Bucentaur-2 (p97bcnt2) in Bos taurus

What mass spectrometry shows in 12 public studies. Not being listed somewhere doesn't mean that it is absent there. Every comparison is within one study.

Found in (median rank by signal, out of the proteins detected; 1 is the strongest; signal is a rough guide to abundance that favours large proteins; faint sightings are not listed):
- 4-6 cell embryo: #270 of 1600 (1 study)
- oocytes: #230 of 840 (1 study)
- myoblasts: #710 of 4800 (1 study)
- anterior pituitary: #660 of 3800 (1 study)
- 8-12 cell embryo: #440 of 1600 (1 study)
- testis: #900 of 4400 (1 study)
- embryo: #570 of 1700 (1 study)
- endometrial epithelial cells: #600 of 1700 (1 study)
- MDBK cells: #1300 of 3100 (1 study)
- cumulus cells: #1100 of 2100 (1 study)
- MDBK cells (Bos taurus with Caprine alphaherpesvirus 1): #1400 of 3100 (1 study)
- rumen epithelium: #1500 of 3000 (1 study)
- granulosa cells: #2000 of 4100 (1 study)

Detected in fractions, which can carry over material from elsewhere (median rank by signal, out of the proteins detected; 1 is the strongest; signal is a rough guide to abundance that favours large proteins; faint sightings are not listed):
- uterine fluid, extracellular vesicles: #260 of 1200 (1 study)

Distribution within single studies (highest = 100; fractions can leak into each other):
- 4-6 cell embryo 100, 8-12 cell embryo 61, blastocyst 17